Hmgcl – Hydroxymethylglutaryl-CoA lyase, mitochondrial in Rattus norvegicus [P97519]

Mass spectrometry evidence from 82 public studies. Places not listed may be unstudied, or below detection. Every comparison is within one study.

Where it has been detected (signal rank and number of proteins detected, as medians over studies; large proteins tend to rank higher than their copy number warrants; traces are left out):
* kidney tubules	#410 of 5900 (1 study)
* kidney	#430 of 4000 (6 studies, 290 to 760)
* liver	#410 of 3000 (14 studies, middle half 280 to 480)
* glomerulus	#650 of 6200 (1 study)
* heart ventricle	#400 of 2100 (1 study)
* primary hepatocytes	#400 of 2200 (1 study)
* left ventricle	#690 of 5400 (1 study)
* right ventricle	#550 of 3200 (2 studies, 490 to 600)
* heart left ventricle	#630 of 3300 (4 studies, 520 to 780)
* submandibular gland	#790 of 4700 (1 study)
* heart	#580 of 2100 (14 studies, middle half 450 to 810)
* NR8383 cells	#1000 of 6000 (1 study)
* prostate	#930 of 3900 (1 study)
* R28 cells	#1000 of 4200 (1 study)
* ovary	#900 of 2400 (1 study)
* skeletal muscle	#1000 of 2600 (2 studies, 970 to 1100)
* right atrium	#1600 of 5700 (1 study)
* lung	#1500 of 5100 (3 studies, 1400 to 1600)
* atrial cardiomyocytes	#1400 of 4400 (1 study)
* left atrium	#1600 of 5600 (1 study)
* cardiomyocytes	#1300 of 3500 (4 studies, 850 to 1600)
* muscle	#850 of 1400 (1 study)
* bone marrow mesenchymal stromal cells	#2000 of 7300 (1 study)
* spleen	#1200 of 2600 (1 study)
* colon	#1000 of 1800 (1 study)
* testis	#1300 of 3000 (4 studies, 1300 to 1900)
* frontal cortex	#1900 of 5800 (2 studies, 1800 to 2000)
* spinal cord	#1900 of 5500 (4 studies, 1600 to 3400)
* cortical neurons	#1900 of 4700 (1 study)
* oligodendrocyte precursor cells	#1800 of 3400 (1 study)
* lateral septum	#1900 of 3800 (1 study)
* brain	#1900 of 3500 (5 studies, 1700 to 3800)
* hippocampus	#2300 of 5200 (6 studies, 1800 to 3100)
* PC12 cells	#2100 of 3900 (1 study)
* neurointermediate lobe of pituitary	#3000 of 7400 (2 studies)
* thymus	#2100 of 3800 (1 study)
* INS-1 832/13 cells	#2100 of 3200 (1 study)
* heart primordium	#3300 of 7200 (1 study)
* INS-1E cells	#4100 of 10000 (1 study)
* nucleus accumbens	#3200 of 5900 (2 studies, 2000 to 4300)
* INS-1 cells	#3000 of 5000 (1 study)
* medial prefrontal cortex	#2800 of 4500 (1 study)
* spermatids	#2800 of 4200 (1 study)
* spermatocytes	#2800 of 4300 (1 study)
* Sertoli cells	#3000 of 4400 (1 study)
* cultured neuronal cells	#3600 of 6300 (1 study)
* primitive heart tube	#3800 of 7100 (1 study)

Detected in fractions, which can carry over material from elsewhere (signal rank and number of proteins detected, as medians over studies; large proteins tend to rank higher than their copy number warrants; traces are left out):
* cardiomyocytes, membranes and myofilaments	#330 of 1500 (1 study)
* outer renal cortex, depleted of abundant proteins	#430 of 1500 (1 study)
* juxtamedullary renal cortex, depleted of abundant proteins	#430 of 1500 (1 study)
* right ventricle, mitochondria	#710 of 2500 (1 study)
* liver, microsomes	#1100 of 5400 (1 study)
* frontal cortex, synaptosomes	#1400 of 6700 (1 study)
* INS-1E cells, membranes	#2300 of 9300 (1 study)

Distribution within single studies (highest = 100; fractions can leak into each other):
* right ventricle 100, left ventricle 89, left atrium 27, right atrium 25
* liver 100, kidney 49, heart 21, skeletal muscle 8, down to brain 4
* kidney 100, skeletal muscle 20, testis 16, lung 12
* fractions of INS-1E cells: membranes 100, whole 48, nucleus 18

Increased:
* angiotumoroids of primary rat breast tumor cells co-cultured with adipose-derived microvascular fragments in low-attachment culture vs spheroids of primary rat breast tumor cells grown in low-attachment culture; angiotumoroid (tumor cells plus microvascular fragments) vs tumor cell spheroid: 1.7× (n=4)
* membrane-enriched fraction of rat L6 myoblast cell line differentiated into myotubes; 7-day myotubes vs undifferentiated myoblasts: 1.4× (n=3)

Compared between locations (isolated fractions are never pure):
* Rattus norvegicus INS-1E cells; membrane fraction vs total lysate: 1.7× higher (n=3)
* Rattus norvegicus INS-1E cells; nucleus vs total lysate: 2.7× lower (n=3)
* Rattus norvegicus; kidney vs lung: 13× higher (n=8, technical repeats)
* Rattus norvegicus; tubules vs glomeruli, after ex vivo perifusion: 2.4× higher (n=3)
* heart tissue of rats; left atrium vs left ventricle: 3.3× lower (n=3)
* Rattus norvegicus; liver vs brain: 26× higher (n=8, technical repeats)
* Rattus norvegicus; lung vs kidney: 9.2× lower (n=4)
* Rattus norvegicus; skeletal muscle vs liver, both fresh frozen: 3.7× lower (n=4)
* heart tissue of rats; right atrium vs right ventricle: 4× lower (n=3)
* Rattus norvegicus; skeletal muscle vs heart: 2.2× lower (n=8, technical repeats)
* Rattus norvegicus; leg muscle vs kidney: 4.5× lower (n=4)
* Rattus norvegicus; testis vs liver, both fresh frozen: 6× lower (n=4)
* Rattus norvegicus; testis vs kidney: 6.1× lower (n=4)
* Rattus norvegicus; testis vs liver: 3.8× lower (n=3)